CHD2 Chromodomain helicase DNA binding protein 2, Chlorocebus sabaeus

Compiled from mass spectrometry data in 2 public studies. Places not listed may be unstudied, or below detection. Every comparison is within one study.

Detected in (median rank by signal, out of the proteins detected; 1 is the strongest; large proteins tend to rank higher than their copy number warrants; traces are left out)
Vero E6 cells | #2300 of 4000 (1 study)
Vero E6 cells (Chlorocebus sabaeus with Severe acute respiratory syndrome coronavirus 2) | #2900 of 4300 (1 study)
COS-7 cells | #5000 of 7900 (1 study)